Title: ANKRD2 (Ankyrin repeat domain-containing protein 2), Homo sapiens [Q9GZV1]

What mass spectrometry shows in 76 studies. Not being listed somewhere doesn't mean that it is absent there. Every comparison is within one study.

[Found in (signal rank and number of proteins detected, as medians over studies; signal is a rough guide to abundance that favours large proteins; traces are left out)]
* soleus muscle | no. 100 of 4700 (2 studies, 52 to 160)
* type 1 skeletal muscle fibers | no. 160 of 1900 (1 study)
* left ventricle myocardium | no. 200 of 2700 (3 studies, 190 to 800)
* type 2 skeletal muscle fibers | no. 210 of 1900 (1 study)
* muscle-tendon tissue | no. 260 of 3000 (1 study)
* skeletal muscle | no. 220 of 2000 (16 studies, middle half 160 to 340)
* skeletal muscle fibers | no. 230 of 2200 (7 studies, 110 to 830)
* heart left ventricle | no. 280 of 3100 (5 studies, 250 to 410)
* left ventricle | no. 470 of 5000 (5 studies, 320 to 720)
* skeletal muscle interstitial fluid | no. 160 of 380 (1 study)
* right ventricle myocardium | no. 450 of 2600 (1 study)
* interventricular septum | no. 660 of 5400 (1 study)
* heart | no. 1000 of 4200 (3 studies, 470 to 1600)
* myocardium | no. 880 of 2800 (1 study)
* outer annulus fibrosus | no. 720 of 1500 (1 study)
* NCI-H2030 cells | no. 1500 of 6200 (1 study)
* SQ20B cells | no. 1300 of 3200 (1 study)
* H226 cells | no. 1400 of 3100 (1 study)
* left atrium | no. 1900 of 5300 (1 study)
* A431 cells | no. 2500 of 7900 (1 study)
* NCI-H292 cells | no. 2300 of 6000 (1 study)
* anus | no. 1500 of 2600 (1 study)
* MCF10A cells | no. 2000 of 4400 (2 studies, 1100 to 3000)
* skull bone marrow | no. 2100 of 4300 (1 study)
* kidney tubular epithelial cells | no. 3100 of 9200 (1 study)
* right atrium | no. 2400 of 5200 (2 studies, 2100 to 2700)
* mammary epithelial and breast cancer cell lines | no. 2300 of 4300 (1 study)
* mitral valve | no. 2000 of 3000 (1 study)
* cultured breast cell line | no. 3200 of 6900 (1 study)
* kidney tubulointerstitium | no. 3500 of 6800 (1 study)
* OECM-1 cells | no. 3800 of 6700 (1 study)
* trophoblast stem cells | no. 3400 of 5200 (2 studies, 2700 to 4000)
* SCaBER cells | no. 3700 of 5400 (1 study)
* A549 cells | no. 5000 of 8100 (4 studies, 4900 to 6500)
* HaCaT cells | no. 5400 of 8400 (1 study)
* HMC3 cells | no. 5400 of 8200 (1 study)
* A549 cells (Homo sapiens with Influenza A virus) | no. 5700 of 8600 (1 study)

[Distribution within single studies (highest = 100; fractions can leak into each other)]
* upper aerodigestive tract cancer cell lines 100, biliary tract cancer cell lines 64, ovary cancer cell lines 63, endometrium cancer cell lines 41, down to haematopoietic and lymphoid cancer cell lines 18
* HCC1937 cells 100, SK-BR-3 cells 39, HCC1954 cells 37, HCC1187 cells 32, down to LCC2 cells 21
* BT-20 cells 100, T47D cells 30, HCC38 cells 20, HCC1419 cells 18, down to MCF7 cells 11
* HCC1937 cells 100, MDA-MB-468 cells 28, BT-549 cells 21, MDA-MB-231 cells 20, down to MDA-MB-453 cells 18
* CAL-33 cells 100, HEK293T cells 23, SK-N-AS cells 21, Jurkat cells 15
* NCI-H2030 cells 100, A431 cells 30, SK-MEL-2 cells 4

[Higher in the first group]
* human HCC827 lung adenocarcinoma cells; gefitinib-resistant HCC827/GR vs parental HCC827: quantified only in GR resistant (n=3)
* primary human myotubes differentiated in culture from skeletal muscle myoblasts in serum-free medium; day 10 vs day 1 of differentiation, without IGF1: 3.5× (n=4)
* human RWPE-1 benign prostate epithelial cells; KSFM vs MEM culture medium in RWPE-1 cells: 1.8× (n=3)
* pooled Type I muscle fibres from vastus lateralis of young men in the resistance training group; after vs before 4 weeks of resistance training: 1.7× (n=10)
* pooled Type II muscle fibres from vastus lateralis of young men in the resistance training group; after vs before 4 weeks of resistance training: 1.9× (n=9)

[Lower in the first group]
* human JMSU1 bladder cancer cells; erdafitinib-resistant vs parental: quantified only in parental (n=3)
* human LNCaP prostate cancer cells vs human RWPE-1 benign prostate epithelial cells; LNCaP prostate cancer cells vs benign RWPE-1 cells, both in MEM: quantified only in RWPE-1 MEM (n=3)
* primary human myotubes differentiated in culture from skeletal muscle myoblasts in serum-free medium; IGF1 supplementation vs none, day 7 of differentiation: 1.7× (n=4)
* primary human myotubes differentiated in culture from skeletal muscle myoblasts in serum-free medium; IGF1 supplementation vs none, day 8 of differentiation: 2.4× (n=4)
* primary human myotubes differentiated in culture from skeletal muscle myoblasts in serum-free medium; IGF1 supplementation vs none, day 9 of differentiation: 3.7× (n=4)
* primary human myotubes differentiated in culture from skeletal muscle myoblasts in serum-free medium; IGF1 supplementation vs none, day 10 of differentiation: 2.5× (n=4)
* human PC3 prostate cancer cells vs human RWPE-1 benign prostate epithelial cells; PC3 prostate cancer cells vs benign RWPE-1 cells, both in MEM: quantified only in RWPE-1 MEM (n=3)
* human SK-MEL-2 melanoma cells; CDS2 knockout vs control sgRNA: 2.8× (n=4)

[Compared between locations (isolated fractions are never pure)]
* Homo sapiens skeletal muscle; type II vs type I fibers, before training: 1.5× lower (n=12)
* Homo sapiens skeletal muscle fibers; fast-twitch vs slow-twitch fibers, before training: 1.8× lower (n=5)
* Homo sapiens; type 2 vs type 1 fibres, before training: 1.5× lower (n=5)

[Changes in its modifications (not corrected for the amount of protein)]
* S99 phosphorylation (Q9GZV1): left ventricle myocardium of adult humans; advanced heart failure vs non-failing control: 3.1× lower (n=8)
* T353 phosphorylation (Q9GZV1): left ventricle myocardium of adult humans; advanced heart failure vs non-failing control: 3.9× lower (n=8)
* T98 phosphorylation (Q9GZV1): left ventricle myocardium of adult humans; advanced heart failure vs non-failing control: 3.1× lower (n=8)